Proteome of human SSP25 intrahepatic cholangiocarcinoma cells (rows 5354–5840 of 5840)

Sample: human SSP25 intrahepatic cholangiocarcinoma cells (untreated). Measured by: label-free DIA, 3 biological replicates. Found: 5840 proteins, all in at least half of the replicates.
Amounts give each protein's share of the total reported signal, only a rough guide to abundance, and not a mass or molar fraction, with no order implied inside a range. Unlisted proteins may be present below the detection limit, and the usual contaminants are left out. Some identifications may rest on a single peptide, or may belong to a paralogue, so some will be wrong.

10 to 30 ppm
AASS (Alpha-aminoadipic semialdehyde synthase, mitochondrial); ABHD13 (Protein ABHD13); ACADSB (Short/branched chain specific acyl-CoA dehydrogenase, mitochondrial); ACSF3 (Malonate--CoA ligase ACSF3, mitochondrial); ADAM15 (Disintegrin and metalloproteinase domain-containing protein 15); AFTPH (Aftiphilin); AHDC1 (Transcription factor Gibbin); AKAP11 (A-kinase anchor protein 11); AKT1 (RAC-alpha serine/threonine-protein kinase); ALKBH4 (Alpha-ketoglutarate-dependent dioxygenase alkB homolog 4); ANKIB1 (Ankyrin repeat and IBR domain-containing protein 1); ANKMY2 (Ankyrin repeat and MYND domain-containing protein 2); ANKRD40 (Ankyrin repeat domain-containing protein 40); ARF4 (ADP-ribosylation factor 4); ARHGAP12 (Rho GTPase-activating protein 12).
ARNT (Aryl hydrocarbon receptor nuclear translocator); ATG2A (Autophagy-related protein 2 homolog A); ATP5F1E/ATP5F1EP2 (ATP synthase F(1) complex subunit epsilon, mitochondrial); BLOC1S3 (Biogenesis of lysosome-related organelles complex 1 subunit 3); BORCS5 (BLOC-1-related complex subunit 5); C1orf50 (Uncharacterized protein C1orf50); CAMSAP1 (Calmodulin-regulated spectrin-associated protein 1); CBX4 (E3 SUMO-protein ligase CBX4); CD151 (CD151 antigen); CD63 (CD63 antigen); CHCHD5 (Coiled-coil-helix-coiled-coil-helix domain-containing protein 5); CHMP7 (Charged multivesicular body protein 7); CIB1 (Calcium and integrin-binding protein 1); CIZ1 (Cip1-interacting zinc finger protein); CLCN6 (H(+)/Cl(-) exchange transporter 6).
CLK2 (Dual specificity protein kinase CLK2); CMTR2 (Cap-specific mRNA (nucleoside-2'-O-)-methyltransferase 2); CNOT8 (CCR4-NOT transcription complex subunit 8); COBLL1 (Cordon-bleu protein-like 1); COL13A1 (Collagen alpha-1(XIII) chain); COPZ2 (Coatomer subunit zeta-2); COX15 (Heme A synthase COX15); COX7A2L (Cytochrome c oxidase subunit 7A2-like, mitochondrial); CRIM1 (Cysteine-rich motor neuron 1 protein); CRIP1 (Cysteine-rich protein 1); CTDP1 (RNA polymerase II subunit A C-terminal domain phosphatase); CTU1 (Cytoplasmic tRNA 2-thiolation protein 1); DHDDS (Dehydrodolichyl diphosphate synthase complex subunit DHDDS); DHRS3 (Short-chain dehydrogenase/reductase 3); DHRSX (Polyprenol dehydrogenase).
DLG3 (Disks large homolog 3); DNAJB14 (DnaJ homolog subfamily B member 14); DNASE2 (Deoxyribonuclease-2-alpha); DOCK11 (Dedicator of cytokinesis protein 11); DOCK6 (Dedicator of cytokinesis protein 6); DOP1B (Protein DOP1B); DTD1 (D-aminoacyl-tRNA deacylase 1); E2F4 (Transcription factor E2F4); EIF4EBP1 (Eukaryotic translation initiation factor 4E-binding protein 1); ELL (RNA polymerase II elongation factor ELL); EPN2 (Epsin-2); ERCC5 (DNA excision repair protein ERCC-5); FAM111A (Serine protease FAM111A); FAM210B (Protein FAM210B, mitochondrial); FBXL20 (F-box/LRR-repeat protein 20).
FBXW11 (F-box/WD repeat-containing protein 11); FEM1B (Protein fem-1 homolog B); FHIP1B (FHF complex subunit HOOK-interacting protein 1B); FLVCR1 (Choline/ethanolamine transporter FLVCR1); FOXP4 (Forkhead box protein P4); FRY (Protein furry homolog); GALM (Galactose mutarotase); GCA (Grancalcin); GCC1 (GRIP and coiled-coil domain-containing protein 1); GFER (FAD-linked sulfhydryl oxidase ALR); GGPS1 (Geranylgeranyl pyrophosphate synthase); GIT2 (ARF GTPase-activating protein GIT2); GLIPR1 (Glioma pathogenesis-related protein 1); GPRIN1 (G protein-regulated inducer of neurite outgrowth 1); GSK3A (Glycogen synthase kinase-3 alpha).
HERC2 (E3 ubiquitin-protein ligase HERC2); HM13 (Signal peptide peptidase); HMCES (Abasic site processing protein HMCES); HMGN4 (High mobility group nucleosome-binding domain-containing protein 4); HPSE (Heparanase); HSDL1 (Inactive hydroxysteroid dehydrogenase-like protein 1); ICOSLG (ICOS ligand); IFT20 (Intraflagellar transport protein 20 homolog); IGF1R (Insulin-like growth factor 1 receptor); ILRUN (Protein ILRUN); IMP4 (U3 small nucleolar ribonucleoprotein protein IMP4); INPP4B (Inositol polyphosphate 4-phosphatase type II); INTS12 (Integrator complex subunit 12); INTS7 (Integrator complex subunit 7); IRAK1 (Interleukin-1 receptor-associated kinase 1).
IRS2 (Insulin receptor substrate 2); ITFG2 (KICSTOR complex protein ITFG2); ITSN2 (Intersectin-2); JADE1 (Protein Jade-1); KANSL1 (KAT8 regulatory NSL complex subunit 1); KBTBD2 (Kelch repeat and BTB domain-containing protein 2); KBTBD4 (Kelch repeat and BTB domain-containing protein 4); KCTD9 (BTB/POZ domain-containing protein KCTD9); KIAA1671 (Uncharacterized protein KIAA1671); KIF1C (Kinesin-like protein KIF1C); L1RE1 (LINE-1 retrotransposable element ORF1 protein); LENG8 (Leukocyte receptor cluster member 8); LPIN1 (Phosphatidate phosphatase LPIN1); LRIG1 (Leucine-rich repeats and immunoglobulin-like domains protein 1); LYRM4 (LYR motif-containing protein 4).
MAGI3 (Membrane-associated guanylate kinase, WW and PDZ domain-containing protein 3); MAN1A2 (Mannosyl-oligosaccharide 1,2-alpha-mannosidase IB); MAP3K20 (Mitogen-activated protein kinase kinase kinase 20); MAP4K3 (Mitogen-activated protein kinase kinase kinase kinase 3); MDM4 (Protein Mdm4); MDP1 (Magnesium-dependent phosphatase 1); MED12 (Mediator of RNA polymerase II transcription subunit 12); MED13 (Mediator of RNA polymerase II transcription subunit 13); METTL17 (Ribosome assembly protein METTL17, mitochondrial); MIDEAS (Mitotic deacetylase-associated SANT domain protein); MITD1 (MIT domain-containing protein 1); MKLN1 (Muskelin); MOCOS (Molybdenum cofactor sulfurase); MTMR9 (Myotubularin-related protein 9); MVB12B (Multivesicular body subunit 12B).
MYD88 (Myeloid differentiation primary response protein MyD88); NAV1 (Neuron navigator 1); NBEAL1 (Neurobeachin-like protein 1); NCBP2AS2 (Protein NCBP2AS2); NDUFAB1 (Acyl carrier protein, mitochondrial); NDUFC2-KCTD14/NDUFC2 (NADH dehydrogenase [ubiquinone] 1 subunit C2, isoform 2); NECTIN2 (Nectin-2); NEMP1 (Nuclear envelope integral membrane protein 1); NET1 (Neuroepithelial cell-transforming gene 1 protein); NHSL3 (NHS-like protein 3); NPRL3 (GATOR1 complex protein NPRL3); NUSAP1 (Nucleolar and spindle-associated protein 1); OMA1 (Metalloendopeptidase OMA1, mitochondrial); ORC5 (Origin recognition complex subunit 5); PAM16 (Mitochondrial import inner membrane translocase subunit TIM16).
PDE8A (High affinity cAMP-specific and IBMX-insensitive 3',5'-cyclic phosphodiesterase 8A); PDRG1 (p53 and DNA damage-regulated protein 1); PDZD8 (PDZ domain-containing protein 8); PEX5 (Peroxisomal targeting signal 1 receptor); PHC3 (Polyhomeotic-like protein 3); PHRF1 (PHD and RING finger domain-containing protein 1); PIKFYVE (1-phosphatidylinositol 3-phosphate 5-kinase); PITPNM1 (Membrane-associated phosphatidylinositol transfer protein 1); PLCD3 (1-phosphatidylinositol 4,5-bisphosphate phosphodiesterase delta-3); PLD2 (Phospholipase D2); PLEKHF2 (Pleckstrin homology domain-containing family F member 2); PLEKHM2 (Pleckstrin homology domain-containing family M member 2); POC1A (POC1 centriolar protein homolog A); POLR3A (DNA-directed RNA polymerase III subunit RPC1); POMGNT1 (Protein O-linked-mannose beta-1,2-N-acetylglucosaminyltransferase 1).
POMK (Protein O-mannose kinase); PRORP (Mitochondrial ribonuclease P catalytic subunit); PTK7 (Inactive tyrosine-protein kinase 7); RAB11A (Ras-related protein Rab-11A); RAB35 (Ras-related protein Rab-35); RABGEF1 (Rab5 GDP/GTP exchange factor); RAI1 (Retinoic acid-induced protein 1); RAPGEF1 (Rap guanine nucleotide exchange factor 1); RASAL2 (Ras GTPase-activating protein nGAP); RB1CC1 (RB1-inducible coiled-coil protein 1); RBM5 (RNA-binding protein 5); RCCD1 (RCC1 domain-containing protein 1); RFTN1 (Raftlin); RHBDD2 (Rhomboid domain-containing protein 2); RHOBTB3 (Rho-related BTB domain-containing protein 3).
RNF10 (E3 ubiquitin-protein ligase RNF10); RNF187 (E3 ubiquitin-protein ligase RNF187); RNF31 (E3 ubiquitin-protein ligase RNF31); RPP40 (Ribonuclease P protein subunit p40); RPS6KB2 (Ribosomal protein S6 kinase beta-2); RRN3 (RNA polymerase I-specific transcription initiation factor RRN3); RTN1 (Reticulon-1); RTN4IP1 (NAD(P)H oxidoreductase RTN4IP1, mitochondrial); RUNDC1 (RUN domain-containing protein 1); SEC62 (Translocation protein SEC62); SETX (Probable helicase senataxin); SFXN5 (Sideroflexin-5); SIKE1 (Suppressor of IKBKE 1); SIPA1 (Signal-induced proliferation-associated protein 1); SIRPA (Tyrosine-protein phosphatase non-receptor type substrate 1).
SIVA1 (Apoptosis regulatory protein Siva); SLC1A4 (Neutral amino acid transporter A); SMARCAL1 (SWI/SNF-related matrix-associated actin-dependent regulator of chromatin subfamily A-like protein 1); SMYD3 (Histone-lysine N-methyltransferase SMYD3); SNX11 (Sorting nexin-11); SNX30 (Sorting nexin-30); SP4 (Transcription factor Sp4); SPTY2D1 (Protein SPT2 homolog); SRA1 (Steroid receptor RNA activator 1); SRCAP (Helicase SRCAP); SRGAP1 (SLIT-ROBO Rho GTPase-activating protein 1); SSH2 (Protein phosphatase Slingshot homolog 2); SSNA1 (Microtubule nucleation factor SSNA1); STYX (Serine/threonine/tyrosine-interacting protein); SUOX (Sulfite oxidase, mitochondrial).
SYNRG (Synergin gamma); TACC2 (Transforming acidic coiled-coil-containing protein 2); TAF1/TAF1L (Transcription initiation factor TFIID subunit 1); TAF6 (Transcription initiation factor TFIID subunit 6); TEX2 (Testis-expressed protein 2); TEX264 (Testis-expressed protein 264); TFAP4 (Transcription factor AP-4); THAP11 (THAP domain-containing protein 11); THEM4 (Acyl-coenzyme A thioesterase THEM4); TIMM17A (Mitochondrial import inner membrane translocase subunit Tim17-A); TMUB2 (Transmembrane and ubiquitin-like domain-containing protein 2); TNRC6A (Trinucleotide repeat-containing gene 6A protein); TONSL (Tonsoku-like protein); TPCN1 (Two pore channel protein 1); TRAF6 (TNF receptor-associated factor 6).
TRAPPC9 (Trafficking protein particle complex subunit 9); TRIM59 (Tripartite motif-containing protein 59); TRMT61B (tRNA (adenine(58)-N(1))-methyltransferase, mitochondrial); TRPC4AP (Short transient receptor potential channel 4-associated protein); TSEN15 (tRNA-splicing endonuclease subunit Sen15); TTF2 (Transcription termination factor 2); TTI2 (TELO2-interacting protein 2); TUBGCP4 (Gamma-tubulin complex component 4); UBAC1 (Ubiquitin-associated domain-containing protein 1); UBE2A (Ubiquitin-conjugating enzyme E2 A); VGLL4 (Transcription cofactor vestigial-like protein 4); VIPAS39 (Spermatogenesis-defective protein 39 homolog); VPS50 (Syndetin); WASF3 (Actin-binding protein WASF3); WFS1 (Wolframin).
WRN (Bifunctional 3'-5' exonuclease/ATP-dependent helicase WRN); XPO6 (Exportin-6); YJU2 (Splicing factor YJU2); ZBTB20 (Zinc finger and BTB domain-containing protein 20); ZCCHC9 (Zinc finger CCHC domain-containing protein 9); ZNF511 (Zinc finger protein 511); ZNF525/ZNF888/ZNF28/… (Zinc finger protein 525); ZNF592 (Zinc finger protein 592); ZNF668 (Zinc finger protein 668); ZNF830 (Zinc finger protein 830).

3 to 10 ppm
ABCB6 (ATP-binding cassette sub-family B member 6); ABL1 (Tyrosine-protein kinase ABL1); ADCY6 (Adenylate cyclase type 6); AGAP1 (Arf-GAP with GTPase, ANK repeat and PH domain-containing protein 1); AP1AR (AP-1 complex-associated regulatory protein); APBB1 (Amyloid beta precursor protein binding family B member 1); ARAP3 (Arf-GAP with Rho-GAP domain, ANK repeat and PH domain-containing protein 3); ARFIP2 (Arfaptin-2); ARHGAP5 (Rho GTPase-activating protein 5); ARMCX2 (Armadillo repeat-containing X-linked protein 2); ATAD5 (ATPase family AAA domain-containing protein 5); ATP11A (Phospholipid-transporting ATPase IH); ATXN3 (Ubiquitinyl hydrolase 1); AURKA (Aurora kinase A); B4GALT4 (Beta-1,4-galactosyltransferase 4); BAG4 (BAG family molecular chaperone regulator 4); BAIAP2L1 (BAR/IMD domain-containing adapter protein 2-like 1); BCAS3 (BCAS3 microtubule associated cell migration factor); BCL9 (B-cell CLL/lymphoma 9 protein); BEND3 (BEN domain-containing protein 3); BICC1 (Protein bicaudal C homolog 1); BLTP2 (Bridge-like lipid transfer protein family member 2); BOD1L1 (Biorientation of chromosomes in cell division protein 1-like 1); BRCA2 (Breast cancer type 2 susceptibility protein); C1orf198 (Uncharacterized protein C1orf198); C1R (Complement C1r subcomponent); CALCOCO1 (Calcium-binding and coiled-coil domain-containing protein 1).
CAMSAP2 (Calmodulin-regulated spectrin-associated protein 2); CCDC51 (Mitochondrial potassium channel); CCDC80 (Coiled-coil domain-containing protein 80); CCNE2 (G1/S-specific cyclin-E2); CD99L2 (CD99 antigen-like protein 2); CDC34 (Ubiquitin-conjugating enzyme E2 R1); CDK7 (Cyclin-dependent kinase 7); CENPH (Centromere protein H); CENPI (Centromere protein I); CENPP (Centromere protein P); CFAP410 (Cilia- and flagella-associated protein 410); CHCHD10 (Coiled-coil-helix-coiled-coil-helix domain-containing protein 10, mitochondrial); CHDH (Choline dehydrogenase, mitochondrial); CIPC (CLOCK-interacting pacemaker); CISD3 (CDGSH iron-sulfur domain-containing protein 3, mitochondrial); CLIC3 (Chloride intracellular channel protein 3); COL2A1 (Collagen alpha-1(II) chain); COMMD4 (COMM domain-containing protein 4); COMTD1 (Catechol O-methyltransferase domain-containing protein 1); COQ8B (Atypical kinase COQ8B, mitochondrial); COX17 (Cytochrome c oxidase copper chaperone); CPM (Carboxypeptidase M); CTDSPL (CTD small phosphatase-like protein); CYB5R4 (Cytochrome b5 reductase 4); CYP20A1 (Cytochrome P450 20A1); CYTH3 (Cytohesin-3); DCUN1D1 (DCN1-like protein 1).
DCUN1D5 (DCN1-like protein 5); DDX19B (ATP-dependent RNA helicase DDX19B); DDX60L (Probable ATP-dependent RNA helicase DDX60-like); DENND1C (DENN domain-containing protein 1C); DGKQ (Diacylglycerol kinase theta); DGUOK (Deoxyguanosine kinase, mitochondrial); DIABLO (Diablo IAP-binding mitochondrial protein); DIAPH3 (Protein diaphanous homolog 3); DSCC1 (Sister chromatid cohesion protein DCC1); DTL (Denticleless protein homolog); DTX2 (Probable E3 ubiquitin-protein ligase DTX2); DYNLL2 (Dynein light chain 2, cytoplasmic); EEF2K (Eukaryotic elongation factor 2 kinase); EIF4EBP2 (Eukaryotic translation initiation factor 4E-binding protein 2); ERCC2 (General transcription and DNA repair factor IIH helicase subunit XPD); ERCC8 (DNA excision repair protein ERCC-8); ESCO2 (N-acetyltransferase ESCO2); ESPL1 (Separin); ESRRA (Steroid hormone receptor ERR1); ETV3 (ETS translocation variant 3); FAM111B (Serine protease FAM111B); FAM83G (Protein FAM83G); FAM89A (Protein FAM89A); FBH1 (F-box DNA helicase 1); FBN1 (Fibrillin-1); FBXL12 (F-box/LRR-repeat protein 12); FBXL6 (F-box/LRR-repeat protein 6).
FBXO21 (F-box only protein 21); FBXO38 (F-box only protein 38); FERMT1 (Fermitin family homolog 1); FIZ1 (Flt3-interacting zinc finger protein 1); FLCN (Folliculin); FOXO3 (Forkhead box protein O3); FRMD6-AS1 (Putative uncharacterized protein FRMD6-AS1); FUCA1 (Tissue alpha-L-fucosidase); FZD6 (Frizzled-6); GALNT10 (Polypeptide N-acetylgalactosaminyltransferase 10); GAS6 (Growth arrest-specific protein 6); GCFC2 (Intron Large complex component GCFC2); GRPEL2 (GrpE protein homolog 2, mitochondrial); GSK3B (Glycogen synthase kinase-3 beta); GTF2A1 (Transcription initiation factor IIA subunit 1); GTF2A2 (Transcription initiation factor IIA subunit 2); GTF2H2/GTF2H2C (General transcription factor IIH subunit 2); HAUS3 (HAUS augmin-like complex subunit 3); HCLS1 (Hematopoietic lineage cell-specific protein); HECTD4 (Probable E3 ubiquitin-protein ligase HECTD4); HERC1 (Probable E3 ubiquitin-protein ligase HERC1); HLA-E (HLA class I histocompatibility antigen, alpha chain E); ICE2 (Little elongation complex subunit 2); ISG20 (Interferon-stimulated gene 20 kDa protein); JMJD7 (Bifunctional peptidase and (3S)-lysyl hydroxylase JMJD7); KANSL3 (KAT8 regulatory NSL complex subunit 3); KAT14 (Cysteine-rich protein 2-binding protein).
KIAA0513 (Uncharacterized protein KIAA0513); KLHDC4 (Kelch domain-containing protein 4); LACC1 (Purine nucleoside phosphorylase LACC1); LARP1B (La-related protein 1B); LCOR (Ligand-dependent corepressor); LGMN (Legumain); LIX1L (LIX1-like protein); LMBRD2 (G-protein coupled receptor-associated protein LMBRD2); LRP6 (Low-density lipoprotein receptor-related protein 6); LZTR1 (Leucine-zipper-like transcriptional regulator 1); MAP3K1 (Mitogen-activated protein kinase kinase kinase 1); MARK3 (Non-specific serine/threonine protein kinase); MED6 (Mediator of RNA polymerase II transcription subunit 6); MED8 (Mediator of RNA polymerase II transcription subunit 8); MED9 (Mediator of RNA polymerase II transcription subunit 9); MEX3D (RNA-binding protein MEX3D); MINDY4 (Probable ubiquitin carboxyl-terminal hydrolase MINDY-4); MMS22L (Protein MMS22-like); MRPL52 (Large ribosomal subunit protein mL52); MTSS2 (Protein MTSS 2); MTX3 (Metaxin-3); NAA60 (N-alpha-acetyltransferase 60); NCKAP5L (Nck-associated protein 5-like); NCKIPSD (NCK-interacting protein with SH3 domain); NDFIP2 (NEDD4 family-interacting protein 2); NFRKB (Nuclear factor related to kappa-B-binding protein); NHEJ1 (Non-homologous end-joining factor 1).
NOA1 (Nitric oxide-associated protein 1); OTULIN (Ubiquitin thioesterase otulin); P2RX4 (P2X purinoceptor 4); PAAT (ATPase PAAT); PACC1 (Proton-activated chloride channel); PAGR1 (PAXIP1-associated glutamate-rich protein 1); PAN3 (PAN2-PAN3 deadenylation complex subunit PAN3); PAQR5 (Membrane progestin receptor gamma); PDLIM2 (PDZ and LIM domain protein 2); PET117 (Protein PET117 homolog, mitochondrial); PEX19 (Peroxisomal biogenesis factor 19); PHAF1 (Phagosome assembly factor 1); PHC2 (Polyhomeotic-like protein 2); PIK3CA (Phosphatidylinositol 4,5-bisphosphate 3-kinase catalytic subunit alpha isoform); PIK3CB (Phosphatidylinositol 4,5-bisphosphate 3-kinase catalytic subunit beta isoform); PLAUR (Urokinase plasminogen activator surface receptor); PLCG2 (1-phosphatidylinositol 4,5-bisphosphate phosphodiesterase gamma-2); PMEPA1 (Protein TMEPAI); PNMA2 (Paraneoplastic antigen Ma2); POLDIP3 (Polymerase delta-interacting protein 3); PPP1R3D (Protein phosphatase 1 regulatory subunit 3D); PTDSS2 (Phosphatidylserine synthase 2); PTPRS (Receptor-type tyrosine-protein phosphatase S); PYROXD1 (Pyridine nucleotide-disulfide oxidoreductase domain-containing protein 1); R3HDM1 (R3H domain-containing protein 1); RAB12 (Ras-related protein Rab-12); RAB3IL1 (Guanine nucleotide exchange factor for Rab-3A).
RBM38 (RNA-binding protein 38); RBM45 (RNA-binding protein 45); RC3H1 (Roquin-1); RDH13 (Retinol dehydrogenase 13); RECQL4 (ATP-dependent DNA helicase Q4); RGS12 (Regulator of G-protein signaling 12); RHBDF2 (Inactive rhomboid protein 2); RIPK4 (Receptor-interacting serine/threonine-protein kinase 4); RNF25 (E3 ubiquitin-protein ligase RNF25); RPS27 (Small ribosomal subunit protein eS27); RXRA (Retinoic acid receptor RXR-alpha); SAP130 (Histone deacetylase complex subunit SAP130); SCO2 (Protein SCO2 homolog, mitochondrial); SDK1 (Protein sidekick-1); SESTD1 (SEC14 domain and spectrin repeat-containing protein 1); SIK3 (Serine/threonine-protein kinase SIK3); SINHCAF (SIN3-HDAC complex-associated factor); SIRT3 (NAD-dependent protein deacetylase sirtuin-3, mitochondrial); SLC20A1 (Sodium-dependent phosphate transporter 1); SLC22A11 (Solute carrier family 22 member 11); SLC26A6 (Solute carrier family 26 member 6); SLC38A10 (Putative sodium-coupled neutral amino acid transporter 10); SLC41A1 (Solute carrier family 41 member 1); SLC49A4 (Solute carrier family 49 member 4); SLC9A7 (Sodium/hydrogen exchanger 7); SMOX (Spermine oxidase); SRD5A1 (3-oxo-5-alpha-steroid 4-dehydrogenase 1).
SSX2IP (Afadin- and alpha-actinin-binding protein); STARD7 (StAR-related lipid transfer protein 7, mitochondrial); SYNC (Syncoilin); SYNJ1 (Synaptojanin-1); SYVN1 (E3 ubiquitin-protein ligase synoviolin); TAX1BP1 (Tax1-binding protein 1); TCF19 (TCF19); TENM3 (Teneurin-3); TERF2 (Telomeric repeat-binding factor 2); TIPIN (TIMELESS-interacting protein); TLK2 (Serine/threonine-protein kinase tousled-like 2); TM9SF2 (Transmembrane 9 superfamily member 2); TMA7 (Translation machinery-associated protein 7); TMEM14C (Transmembrane protein 14C); TMUB1 (Transmembrane and ubiquitin-like domain-containing protein 1); TNRC6B (Trinucleotide repeat-containing gene 6B protein); TPRN (Taperin); TRAPPC5 (Trafficking protein particle complex subunit 5); TSC22D1 (TSC22 domain family protein 1); UBFD1 (Ubiquitin domain-containing protein UBFD1); UQCC6 (Ubiquinol-cytochrome c reductase complex assembly factor 6); USP3 (Ubiquitin carboxyl-terminal hydrolase 3); USP32 (Ubiquitin carboxyl-terminal hydrolase 32); VEZT (Vezatin); VSIR (V-type immunoglobulin domain-containing suppressor of T-cell activation); WDR41 (WD repeat-containing protein 41); WDR47 (WD repeat-containing protein 47).
WDR89 (WD repeat-containing protein 89); WIPI1 (WD repeat domain phosphoinositide-interacting protein 1); ZDHHC12 (Palmitoyltransferase ZDHHC12); ZDHHC20 (Palmitoyltransferase ZDHHC20); ZFAND6 (AN1-type zinc finger protein 6); ZMYM2 (Zinc finger MYM-type protein 2); ZNF148 (Zinc finger protein 148); ZNF3 (Zinc finger protein 3); ZNF330 (Zinc finger protein 330); ZNF512B (Zinc finger protein 512B); ZNF516 (Zinc finger protein 516); ZNF532 (Zinc finger protein 532).

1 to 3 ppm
ARPIN (Arpin); ATMIN (ATM interactor); BBLN (Bublin coiled-coil protein); DCP1B (mRNA-decapping enzyme 1B); DSC2 (Desmocollin-2); FAM222B (Protein FAM222B); GXYLT1 (Glucoside xylosyltransferase 1); IBTK (Inhibitor of Bruton tyrosine kinase); LIN9 (Protein lin-9 homolog); LPCAT3 (Lysophospholipid acyltransferase 5); MMACHC (Cyanocobalamin reductase / alkylcobalamin dealkylase); NOL12 (Nucleolar protein 12); NRBP2 (Nuclear receptor-binding protein 2); RMND5A (E3 ubiquitin-protein transferase RMND5A); ROR1 (Inactive tyrosine-protein kinase transmembrane receptor ROR1); RSPRY1 (RING finger and SPRY domain-containing protein 1); SARG (Specifically androgen-regulated gene protein); SNAPC2 (snRNA-activating protein complex subunit 2); TEAD1 (Transcriptional enhancer factor TEF-1); TNFRSF12A (Tumor necrosis factor receptor superfamily member 12A); UBOX5 (RING finger protein 37); ZBED1 (E3 SUMO-protein ligase ZBED1); ZFAND5 (AN1-type zinc finger protein 5).
ZFP91 (E3 ubiquitin-protein ligase ZFP91).